## Mus musculus Asb3 – Ankyrin repeat and SOCS box protein 3

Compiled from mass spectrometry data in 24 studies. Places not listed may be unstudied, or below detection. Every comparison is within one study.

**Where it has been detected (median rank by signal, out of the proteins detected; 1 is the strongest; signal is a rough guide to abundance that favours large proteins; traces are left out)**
- Th2 cells | #3000 of 7200 (1 study)
- immortalized bone marrow-derived macrophages | #2900 of 5100 (1 study)
- testis | #4200 of 8400 (1 study)
- CD8+ T cells | #4100 of 7900 (1 study)
- round spermatids | #3600 of 6100 (2 studies, 3000 to 4300)
- embryo head | #4300 of 7400 (1 study)
- posterior presomitic mesoderm | #4500 of 7800 (1 study)
- spinal cord stem cell cultures | #4500 of 7700 (1 study)
- B cells | #4400 of 7500 (1 study)
- anterior presomitic mesoderm | #4600 of 7800 (1 study)
- B16-F10 cells | #4500 of 7400 (1 study)
- Neuro-2a cells | #4500 of 7200 (2 studies)
- neural progenitor cells | #4200 of 6300 (1 study)
- somites | #4800 of 7800 (1 study)
- embryonic fibroblasts | #4500 of 6700 (2 studies, 4500 to 4600)
- NIH-3T3 cells | #4700 of 6800 (1 study)
- C2C12 cells | #5000 of 7200 (1 study)
- hepatoma cells | #5700 of 8600 (1 study)
- Hepa 1-6 cells | #5400 of 7800 (1 study)

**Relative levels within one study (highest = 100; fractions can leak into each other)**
- fractions of neural stem cells: cytosol 100, whole 48, nucleus 25

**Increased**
- anti-CD40 + IL-4 (40 h) vs naive, in B cells purified from lymph nodes of adult C57BL/6 mice: 1.6x (n=3)
- anti-IgM (40 h) vs naive, in B cells purified from lymph nodes of adult C57BL/6 mice: 1.6x (n=3)
- anti-IgM + anti-CD40 (40 h) vs naive, in B cells purified from lymph nodes of adult C57BL/6 mice: 1.9x (n=3)
- anti-IgM + anti-CD40 + IL-4 (40 h) vs naive, in B cells purified from lymph nodes of adult C57BL/6 mice: 2x (n=3)
- anti-IgM + IL-4 (40 h) vs naive, in B cells purified from lymph nodes of adult C57BL/6 mice: 2x (n=3)
- CD3/CD28 stimulation for 48 h vs not stimulated, Foxk1 knockout, in CD8+ T cells from wild-type mice: 1.7x (n=4)
- cerulein-induced acute pancreatitis vs sham, in pancreas of mice: 2x (n=6)
- early pachytene vs zygotene spermatocytes, in sorted male germ cells from mouse testis: 2.1x (n=3)
- early diplotene vs late pachytene spermatocytes, in sorted male germ cells from mouse testis: 1.5x (n=3)

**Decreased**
- activated vs naive, in primary B cells from mouse lymph nodes: 7.2x (n=3)
- zygotene vs leptotene spermatocytes, in sorted male germ cells from mouse testis: 2.5x (n=3)

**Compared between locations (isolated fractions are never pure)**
- nucleus vs cytosol, in mouse neural stem cells: 4x lower (n=4)